Title: MT1F Metallothionein-1F in Homo sapiens

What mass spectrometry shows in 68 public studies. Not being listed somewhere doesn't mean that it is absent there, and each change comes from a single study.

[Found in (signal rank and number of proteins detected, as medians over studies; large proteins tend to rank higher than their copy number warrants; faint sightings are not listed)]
  intestine: no. 270 of 2200 (1 study)
  NT2 cells: no. 500 of 2200 (1 study)
  hippocampus: no. 1100 of 4100 (1 study)
  trophectoderm-like cells: no. 1800 of 8600 (1 study)
  frontal cortex: no. 1600 of 5300 (2 studies, 1300 to 2000)
  prostate: no. 1200 of 2500 (1 study)
  thyroid: no. 1100 of 2200 (1 study)
  articular chondrocytes: no. 2100 of 7200 (1 study)
  2102Ep cells: no. 1500 of 3200 (1 study)
  OCI cells: no. 1400 of 2900 (1 study)
  kidney organoids: no. 1700 of 4200 (1 study)
  HK-2 cells: no. 1800 of 4600 (2 studies, 720 to 3000)
  Kasumi-1 cells: no. 2000 of 4200 (1 study)
  OCI-AML3 cells: no. 2000 of 4300 (1 study)
  MD55A3 cells: no. 2700 of 7700 (1 study)
  breast: no. 2400 of 5900 (1 study)
  low-grade serous ovarian carcinoma cell lines: no. 2400 of 5500 (1 study)
  MRC-5 cells: no. 2500 of 5900 (1 study)
  brain: no. 2100 of 3800 (1 study)
  kidney: no. 1800 of 3000 (1 study)
  U937 cells: no. 2600 of 5400 (2 studies, 1600 to 3500)
  MRC-5 cells (Homo sapiens with Simian adenovirus Y25 with Severe acute respiratory syndrome coronavirus 2): no. 2700 of 5900 (1 study)
  medulla oblongata: no. 2000 of 2900 (1 study)
  temporal lobe: no. 2300 of 3800 (1 study)
  MIA PaCa-2 cells: no. 3000 of 6500 (2 studies, 1800 to 4300)
  H9 embryonic stem cells: no. 2600 of 4600 (1 study)
  OCI-AML2 cells: no. 2700 of 4400 (1 study)
  luminal progenitor cells: no. 3200 of 5800 (1 study)
  occipital cortex: no. 2700 of 3800 (1 study)
  U1 cells (Homo sapiens with Human immunodeficiency virus 1): no. 3500 of 6400 (1 study)
  intestinal organoid monolayers (Homo sapiens with microbial community): no. 3500 of 6300 (1 study)
  PANC-1 cells: no. 3500 of 5900 (1 study)
  T24 cells: no. 3500 of 5700 (1 study)
  iPSC-derived neural cells: no. 4400 of 8300 (1 study)
  intestinal organoid monolayers: no. 4000 of 6300 (1 study)
  MDA-MB-231 cells: no. 3800 of 5700 (5 studies, 200 to 5800)
  HaCaT cells: no. 3900 of 5800 (1 study)
  HaCaT cells (Homo sapiens with Human alphaherpesvirus 1): no. 3900 of 5800 (1 study)
  dermal fibroblasts: no. 4400 of 7100 (2 studies, 3200 to 5700)
  SW1990 cells: no. 4400 of 7000 (1 study)
  U2OS cells: no. 4400 of 6600 (3 studies, 1600 to 4900)
  Merkel cell carcinoma xenograft tumor (Homo sapiens with Mus musculus): no. 5600 of 11000 (1 study)
  NALM-6 cells: no. 5000 of 8100 (1 study)
  HMC3 cells: no. 5200 of 8200 (1 study)
  cholangiocytes: no. 5100 of 7500 (1 study)
  hTERT RPE-1 cells: no. 5300 of 7800 (2 studies, 4700 to 5900)
  kidney tubular epithelial cells: no. 6100 of 9200 (1 study)
  embryoid bodies: no. 6300 of 9500 (1 study)

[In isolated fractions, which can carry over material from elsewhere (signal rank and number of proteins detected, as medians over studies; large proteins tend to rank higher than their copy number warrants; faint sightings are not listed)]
  white matter, extracellular vesicles: no. 620 of 3500 (1 study)
  hippocampus, lysis buffer extract: no. 710 of 4300 (1 study)
  hippocampus, RIPA buffer extract: no. 1200 of 4200 (1 study)

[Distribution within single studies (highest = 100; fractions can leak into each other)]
  2102Ep cells 100, embryonic stem cells 11, foreskin fibroblasts 6
  MIA PaCa-2 cells 100, PANC-1 cells 32, SW1990 cells 12, HPAC cells 1

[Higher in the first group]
  5 µM CdCl2 (24 h) vs untreated, in human BEAS-2B bronchial epithelial cells: quantified only in 5 µM Cd (n=6)
  3 µM Compound X (18 h) vs DMSO vehicle, in primary human intrahepatic cholangiocytes grown in culture: 1.9-fold (n=3)
  cysteine-free vs cysteine-containing medium, non-targeting siRNA, in human HEK293T cells: 5.9-fold (n=3)
  acetaminophen vs DMSO vehicle, in human HepG2 hepatoma cells: 2.2-fold (n=3)
  elesclomol with CuCl2 vs vehicle (DMSO), in human HT-1080 fibrosarcoma cells: 1.5-fold (n=3)
  day 17 of differentiation vs day 0, in human induced pluripotent stem cells differentiated into keratinocytes in culture: 33-fold (n=5)
  LPS (24 h) vs unstimulated, in human iPSC-derived macrophages (KOLF2 line) differentiated in culture: 2.9-fold (n=3)
  erdafitinib-resistant vs parental, in human JMSU1 bladder cancer cells: 2.7-fold (n=3)
  A-83-01 vs no inhibitor, both with TGFb, in human LX2 hepatic stellate cells: 1.6-fold (n=3)
  25% cell-free amniotic fluid vs none, both with TGFb, in human LX2 hepatic stellate cells: 2.3-fold (n=3)
  long-term estrogen deprivation vs parental regular medium, in human MCF7 breast cancer cells: 4.3-fold (n=3)
  ONECUT2 induction with doxycycline vs uninduced, in human NCI-H510 small cell lung cancer cells with doxycycline-inducible ONECUT2: 1.6-fold (n=4)
  day 8 vs day 0 of neuronal induction, 2D culture, in human ReNcell neural stem cells differentiated into neurons: 1.7-fold (n=2)
  day 18 vs day 0 of neuronal induction, 2D culture, in human ReNcell neural stem cells differentiated into neurons: 1.5-fold (n=2)
  day 3 vs day 0 of neuronal induction, 3D culture, in human ReNcell neural stem cells differentiated into neurons: 1.8-fold (n=2)
  day 8 vs day 0 of neuronal induction, 3D culture, in human ReNcell neural stem cells differentiated into neurons: 2.5-fold (n=2)
  day 18 vs day 0 of neuronal induction, 3D culture, in human ReNcell neural stem cells differentiated into neurons: 3.1-fold (n=2)
  100 mM ethanol for 48 h vs untreated, in human VL-17A cells (HepG2 derivative overexpressing alcohol dehydrogenase and CYP2E1): 1.8-fold (n=5)

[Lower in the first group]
  osteogenic induction for 14 days vs growth medium (day 0), mock control cells, in human ASC/TERT1 adipose-derived mesenchymal stem cells carrying an empty vector: 4.4-fold (n=3)
  osteogenic induction for 14 days vs growth medium (day 0), control shRNA cells, in human ASC/TERT1 adipose-derived mesenchymal stem cells carrying a control shRNA vector: 4.8-fold (n=3)
  FBL knockdown vs scrambled control, 96 h, in cultured human cells: 2.2-fold (n=3)
  embryoid body differentiation vs undifferentiated stem cells, in embryoid bodies differentiated from human H9 embryonic stem cells vs human H9 embryonic stem cells: 1.3-fold (n=3)
  embryoid body differentiation vs undifferentiated stem cells, in embryoid bodies differentiated from human HS980 embryonic stem cells vs human HS980 embryonic stem cells: 5.1-fold (n=3)
  narciclasine (24 h) vs DMSO, in human HMC3 microglial cells: 3.2-fold (n=3)
  induced hepatocytes vs iPSCs, both control, in induced hepatocytes differentiated from human iPSCs in culture vs human induced pluripotent stem cells: 3.4-fold (n=5)
  iPSC 201B7 vs parental dermal fibroblasts, in human induced pluripotent stem cells 201B7 vs human dermal fibroblasts HDF1388 in culture: 5-fold (n=3)
  passage 0 vs day 17 of differentiation, in human induced pluripotent stem cells differentiated into keratinocytes in culture: 3.4-fold (n=5)
  activation for 18 h vs unstimulated, in human Jurkat T cells: 1.9-fold (n=3)
  PUM2 siRNA vs non-targeting siRNA, in human KGN granulosa tumor cells: 3.4-fold (n=3)
  differentiation day 2 (48 h) vs proliferating myoblasts (day -1), in immortalized human KM155C25 skeletal muscle satellite cells: 2-fold (n=3)
  differentiation day 3 (72 h) vs proliferating myoblasts (day -1), in immortalized human KM155C25 skeletal muscle satellite cells: 3.6-fold (n=3)
  differentiation day 4 (96 h) vs proliferating myoblasts (day -1), in immortalized human KM155C25 skeletal muscle satellite cells: 5.6-fold (n=3)
  2% DMSO vs N2B27 medium without DMSO, in human naive pluripotent stem cells differentiated in 2D culture toward trophectoderm: 2.5-fold

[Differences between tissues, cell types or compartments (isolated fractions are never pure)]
  embryonal carcinoma cells vs foreskin fibroblasts, in Homo sapiens: 15-fold higher (n=3)
  density fraction 4 (endo-lysosomal-enriched EVs) vs fraction 1 (plasma membrane-enriched EVs), in extracellular vesicles isolated by density gradient from postmortem brain tissue of individuals with Alzheimer's disease: 1.9-fold lower (n=8)

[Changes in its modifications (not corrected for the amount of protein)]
  K43 acetylation (P04733): HDAC3 knockout with catalytically inactive HDAC3 vs wild type, in human HAP1 cells: 3.1-fold lower (n=3)
  K56 acetylation (P04733): HDAC3 knockout with catalytically inactive HDAC3 vs wild type, in human HAP1 cells: 2-fold lower (n=3)